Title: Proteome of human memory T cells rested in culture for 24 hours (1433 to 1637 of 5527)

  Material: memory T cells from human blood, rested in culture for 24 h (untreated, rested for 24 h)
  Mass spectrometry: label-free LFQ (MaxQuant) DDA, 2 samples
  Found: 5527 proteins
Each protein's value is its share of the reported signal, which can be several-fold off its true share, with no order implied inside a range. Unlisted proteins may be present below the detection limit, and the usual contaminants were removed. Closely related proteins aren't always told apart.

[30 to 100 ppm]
gene	protein
ABLIM1	Actin-binding LIM protein 1
ACAP2	Arf-GAP with coiled-coil, ANK repeat and PH domain-containing protein 2
ACTR1B	Beta-centractin
AFG3L2	Mitochondrial inner membrane m-AAA protease component AFG3L2
AGO1	Protein argonaute-1
AKAP13	A-kinase anchor protein 13
AMPD2	AMP deaminase 2
AP3D1	AP-3 complex subunit delta-1
APEH	Acylamino-acid-releasing enzyme
APOBR	Apolipoprotein B receptor
APPL1	DCC-interacting protein 13-alpha
ARF4	ADP-ribosylation factor 4
ARF5	ADP-ribosylation factor 5
ARFGEF1	Brefeldin A-inhibited guanine nucleotide-exchange protein 1
ARHGAP15	Rho GTPase-activating protein 15
ARHGAP17	Rho GTPase-activating protein 17
ARHGAP9	Rho GTPase activating protein 9
ARID1A	AT-rich interactive domain-containing protein 1A
ARIH1	E3 ubiquitin-protein ligase ARIH1
ARL8A	ADP-ribosylation factor-like protein 8A
ATP5ME	ATP synthase F(0) complex subunit e, mitochondrial
ATP5MK	ATP synthase F(0) complex subunit k, mitochondrial
ATP6V1E1	V-type proton ATPase subunit E 1
BCAS2	Pre-mRNA-splicing factor SPF27
BCL11B	B-cell lymphoma/leukemia 11B
BID	BH3-interacting domain death agonist
BLVRB	Flavin reductase (NADPH)
BRIX1	Ribosome biogenesis protein BRX1 homolog
BZW1	eIF5-mimic protein 2
C4A	Complement C4-A
CAMK4	Calcium/calmodulin-dependent protein kinase type IV
CBX1	Chromobox protein homolog 1
CD3G	T-cell surface glycoprotein CD3 gamma chain
CD59	CD59 glycoprotein
CKAP5	Cytoskeleton-associated protein 5
CLTB	Clathrin light chain B
CPSF1	Cleavage and polyadenylation specificity factor subunit 1
CPSF7	Cleavage and polyadenylation specificity factor subunit 7
CROCC	Rootletin
CRYL1	Lambda-crystallin homolog
CSTF1	Cleavage stimulation factor subunit 1
CSTF2T	Cleavage stimulation factor subunit 2 tau variant
CTCF	Transcriptional repressor CTCF
CTNNBL1	Beta-catenin-like protein 1
CUL2	Cullin-2
CUTA	Protein CutA
CWF19L1	CWF19-like protein 1
CYB5R1	NADH-cytochrome b5 reductase 1
CYLD	Ubiquitin carboxyl-terminal hydrolase CYLD
CYTH1	Cytohesin-1
DBR1	Lariat debranching enzyme
DDI2	Protein DDI1 homolog 2
DDX60	Probable ATP-dependent RNA helicase DDX60
DGKZ	Diacylglycerol kinase zeta
DHRS7	Dehydrogenase/reductase SDR family member 7
DIS3	Exosome complex exonuclease RRP44
DNPH1	5-hydroxymethyl-dUMP N-hydrolase
DR1	Protein Dr1
DRG1	Developmentally-regulated GTP-binding protein 1
DUT	Deoxyuridine 5'-triphosphate nucleotidohydrolase, mitochondrial
ECI2	Enoyl-CoA delta isomerase 2
EMD	Emerin
EPS15	Epidermal growth factor receptor substrate 15
ERP44	Endoplasmic reticulum resident protein 44
FAU	Ubiquitin-like FUBI-ribosomal protein eS30 fusion protein
FBLL1	RNA 2'-O-methyltransferase FBLL1
FKBP2	Peptidyl-prolyl cis-trans isomerase FKBP2
FRYL	Protein furry homolog-like
FTO	Alpha-ketoglutarate-dependent dioxygenase FTO
FXN	Frataxin, mitochondrial
GABPA	GA-binding protein alpha chain
GALK1	Galactokinase
GATAD2B	Transcriptional repressor p66-beta
GNA13	Guanine nucleotide-binding protein subunit alpha-13
GOLPH3	Golgi phosphoprotein 3
GORASP2	Golgi reassembly-stacking protein 2
GOT1	Aspartate aminotransferase, cytoplasmic
GPD2	Glycerol-3-phosphate dehydrogenase, mitochondrial
GSDMD	Gasdermin-D
GSS	Glutathione synthetase
GSTM2	Glutathione S-transferase Mu 2
GTF2B	Transcription initiation factor IIB
HEATR1	HEAT repeat-containing protein 1
HERC4	Probable E3 ubiquitin-protein ligase HERC4
IAH1	Isoamyl acetate-hydrolyzing esterase 1 homolog
IDH1	Isocitrate dehydrogenase [NADP] cytoplasmic
IL4I1	L-amino-acid oxidase
ILK	Scaffold protein ILK
ITGA6	Integrin alpha-6
IVD	Isovaleryl-CoA dehydrogenase, mitochondrial
JPT1	Jupiter microtubule associated homolog 1
LARP1	La-related protein 1
LMAN1	Protein ERGIC-53
LMF1	Lipase maturation factor
LNPEP	Leucyl-cystinyl aminopeptidase
LSM7	U6 snRNA-associated Sm-like protein LSm7
LUC7L3	Luc7-like protein 3
LYAR	Cell growth-regulating nucleolar protein
LYPLA1	Acyl-protein thioesterase 1
MANF	Mesencephalic astrocyte-derived neurotrophic factor
MAP1S	Microtubule-associated protein 1S
MAPK3	Mitogen-activated protein kinase 3
MAPRE2	Microtubule-associated protein RP/EB family member 2
MCCC2	Methylcrotonoyl-CoA carboxylase beta chain, mitochondrial
MESD	LRP chaperone MESD
MMS19	MMS19 nucleotide excision repair protein homolog
MOB3A	MOB kinase activator 3A
MTCH2	Mitochondrial carrier homolog 2
MX1	Interferon-induced GTP-binding protein Mx1
MYBBP1A	Myb-binding protein 1A
MYCBP2	E3 ubiquitin-protein ligase MYCBP2
NAA10	N-alpha-acetyltransferase 10
NDUFA8	NADH dehydrogenase [ubiquinone] 1 alpha subcomplex subunit 8
NDUFB4	NADH dehydrogenase [ubiquinone] 1 beta subcomplex subunit 4
NECAP2	Adaptin ear-binding coat-associated protein 2
NEK7	Serine/threonine-protein kinase Nek7
NHP2	H/ACA ribonucleoprotein complex subunit 2
NIT1	Deaminated glutathione amidase
NOP10	H/ACA ribonucleoprotein complex subunit 3
NUBP2	Cytosolic Fe-S cluster assembly factor NUBP2
NUP107	Nuclear pore complex protein Nup107
NUP54	Nucleoporin p54
OARD1	ADP-ribose glycohydrolase OARD1
OGFR	Opioid growth factor receptor
OSBP	Oxysterol-binding protein 1
PACSIN2	Protein kinase C and casein kinase substrate in neurons protein 2
PANK4	4'-phosphopantetheine phosphatase
PARVG	Gamma-parvin
PBDC1	Protein PBDC1
PBXIP1	Pre-B-cell leukemia transcription factor-interacting protein 1
PCNP	PEST proteolytic signal-containing nuclear protein
PCYT1A	Choline-phosphate cytidylyltransferase A
PDAP1	28 kDa heat- and acid-stable phosphoprotein
PDCD11	Protein RRP5 homolog
PDCD5	Programmed cell death protein 5
PDP1	[Pyruvate dehydrogenase [acetyl-transferring]]-phosphatase 1, mitochondrial
PDPR	Pyruvate dehydrogenase phosphatase regulatory subunit, mitochondrial
PFDN6	Prefoldin subunit 6
PGM2L1	Glucose 1,6-bisphosphate synthase
PHPT1	14 kDa phosphohistidine phosphatase
PI4K2A	Phosphatidylinositol 4-kinase type 2-alpha
PLAA	Phospholipase A-2-activating protein
PLRG1	Pleiotropic regulator 1
PPIL1	Peptidyl-prolyl cis-trans isomerase-like 1
PPM1A	Protein phosphatase 1A
PPM1B	Protein phosphatase 1B
PPP5C	Serine/threonine-protein phosphatase 5
PRKD2	Serine/threonine-protein kinase D2
PRKRA	Interferon-inducible double-stranded RNA-dependent protein kinase activator A
PRRC2C	Protein PRRC2C
PSMD9	26S proteasome non-ATPase regulatory subunit 9
PSMF1	Proteasome inhibitor PI31 subunit
PTPN1	Tyrosine-protein phosphatase non-receptor type 1
PTPRCAP	Protein tyrosine phosphatase receptor type C-associated protein
PUDP	Pseudouridine-5'-phosphatase
RASA2	Ras GTPase-activating protein 2
RASA3	Ras GTPase-activating protein 3
RBM17	Splicing factor 45
RBM22	Pre-mRNA-splicing factor RBM22
RIC8A	Chaperone Ric-8A
RPL36AL	Ribosomal protein eL42-like
SACM1L	Phosphatidylinositol-3-phosphatase SAC1
SAMD9	Sterile alpha motif domain-containing protein 9
SAMM50	Sorting and assembly machinery component 50 homolog
SBF1	Myotubularin-related protein 5
SCLY	Selenocysteine lyase
SDCBP	Syntenin-1
SEC23IP	SEC23-interacting protein
SEPTIN11	Septin-11
SF3B5	Splicing factor 3B subunit 5
SF3B6	Splicing factor 3B subunit 6
SFXN3	Sideroflexin-3
SH3GLB1	Endophilin-B1
SKIC3	Superkiller complex protein 3
SLC25A1	Tricarboxylate transport protein, mitochondrial
SMARCE1	SWI/SNF-related matrix-associated actin-dependent regulator of chromatin subfamily E member 1
SMNDC1	Survival of motor neuron-related-splicing factor 30
SNRPB2	U2 small nuclear ribonucleoprotein B''
SNX1	Sorting nexin-1
SPCS2	Signal peptidase complex subunit 2
SRM	Spermidine synthase
SRSF11	Serine/arginine-rich splicing factor 11
STING1	Stimulator of interferon genes protein
STXBP3	Syntaxin-binding protein 3
TACC3	Transforming acidic coiled-coil-containing protein 3
TBC1D15	TBC1 domain family member 15
TECR	Very-long-chain enoyl-CoA reductase
THEM4	Acyl-coenzyme A thioesterase THEM4
TIMM9	Mitochondrial import inner membrane translocase subunit Tim9
TMX1	Thioredoxin-related transmembrane protein 1
TRAP1	Heat shock protein 75 kDa, mitochondrial
TRBC2	T cell receptor beta constant 2
TRIM23	E3 ubiquitin-protein ligase TRIM23
UBA7	Ubiquitin-like modifier-activating enzyme 7
UCHL3	Ubiquitin carboxyl-terminal hydrolase isozyme L3
WASF2	Actin-binding protein WASF2
WBP11	WW domain-binding protein 11
WDR37	WD repeat-containing protein 37
XPC	DNA repair protein complementing XP-C cells
XPNPEP1	Xaa-Pro aminopeptidase 1
XPOT	Exportin-T
YLPM1	YLP motif-containing protein 1
YY1	Transcriptional repressor protein YY1
ZC3H4	Zinc finger CCCH domain-containing protein 4
ZNF512	Zinc finger protein 512